TBX5 interaction partners in human iPSC-derived cardiac progenitors: anti-TBX5 pull-down versus negative control

TBX5 is a T-box transcription factor needed for heart and forelimb development; its mutations cause Holt-Oram syndrome and other congenital heart defects. Nuclear extracts from human iPSC-derived cardiac progenitors were immunoprecipitated with an anti-TBX5 antibody, and co-purifying proteins were identified by label-free mass spectrometry and compared with negative-control pull-downs.

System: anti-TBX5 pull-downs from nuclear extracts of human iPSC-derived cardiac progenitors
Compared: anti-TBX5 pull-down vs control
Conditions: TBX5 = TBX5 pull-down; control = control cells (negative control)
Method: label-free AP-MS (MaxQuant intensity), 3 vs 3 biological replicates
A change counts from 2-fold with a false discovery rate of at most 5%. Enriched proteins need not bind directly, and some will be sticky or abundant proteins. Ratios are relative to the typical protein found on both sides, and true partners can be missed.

Of 373 proteins compared, 38 were enriched.

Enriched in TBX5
gene	accession	description	fold change	consistent replicates
CHMP4B	Q9H444	Charged multivesicular body protein 4b	18x	3/3
GIPC1	O14908	PDZ domain-containing protein GIPC1	15x	3/3
RRP1B	Q14684	Ribosomal RNA processing protein 1 homolog B	9.9x	3/3

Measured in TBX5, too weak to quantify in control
symbol	accession	protein name	replicates detected
TBX5	Q99593	T-box transcription factor TBX5	3/3
MAB21L2/MAB21L1	Q9Y586	Protein mab-21-like 2	3/3
MEIS1	O00470	Homeobox protein Meis1	3/3
PBX1	P40424	Pre-B-cell leukemia transcription factor 1	3/3
PIN4	Q9Y237	Peptidyl-prolyl cis-trans isomerase NIMA-interacting 4	3/3
PBX3	P40426	Pre-B-cell leukemia transcription factor 3	3/3
BAZ1B	Q9UIG0	Tyrosine-protein kinase BAZ1B	3/3
TOMM34	Q15785	Mitochondrial import receptor subunit TOM34	3/3
SORBS2	O94875	Sorbin and SH3 domain-containing protein 2	3/3
CHMP5	Q9NZZ3	Charged multivesicular body protein 5	3/3
ACOT13	Q9NPJ3	Acyl-coenzyme A thioesterase 13	3/3
SETX	Q7Z333	Probable helicase senataxin	3/3
PBX2	P40425	Pre-B-cell leukemia transcription factor 2	3/3
TMEM102	Q8N9M5	Transmembrane protein 102	3/3
CCAR1	Q8IX12	Cell division cycle and apoptosis regulator protein 1	3/3
HSD17B4	P51659	Peroxisomal multifunctional enzyme type 2	3/3
NIPSNAP1	Q9BPW8	Protein NipSnap homolog 1	3/3
ARHGEF2	Q92974	Rho guanine nucleotide exchange factor 2	3/3
FAM98B	Q52LJ0	Protein FAM98B	3/3
RBM27	Q9P2N5	RNA-binding protein 27	3/3
ZMYM4	Q5VZL5	Zinc finger MYM-type protein 4	3/3
KHSRP	Q92945	Far upstream element-binding protein 2	3/3
DNAJB1	P25685	DnaJ homolog subfamily B member 1	3/3
RBBP5	Q15291	Retinoblastoma-binding protein 5	3/3
U2AF2	P26368	Splicing factor U2AF 65 kDa subunit	3/3
STK40	Q8N2I9	Serine/threonine-protein kinase 40	3/3
C3orf38	Q5JPI3	Uncharacterized protein C3orf38	3/3
CDKN2AIP	Q9NXV6	CDKN2A-interacting protein	3/3
TUFM	P49411	Elongation factor Tu, mitochondrial	3/3
PTBP1/PTBP3	P26599	Polypyrimidine tract-binding protein 1	3/3
PUF60	Q9UHX1	Poly(U)-binding-splicing factor PUF60	3/3
EMSY	Q7Z589	BRCA2-interacting transcriptional repressor EMSY	3/3
AAAS	Q9NRG9	Aladin	3/3
LIMD2	Q9BT23	LIM domain-containing protein 2	3/3
RANBP2/RGPD1/RGPD2/…	P49792	E3 SUMO-protein ligase RanBP2	3/3

Among the proteins detected only with TBX5 are the TALE homeodomain factors MEIS1, PBX1 and PBX3, which are known to cooperate with cardiac transcription factors at developmental enhancers. Several ESCRT-III components (CHMP4B, CHMP5) also appear, and these may be nonspecific binders rather than true partners.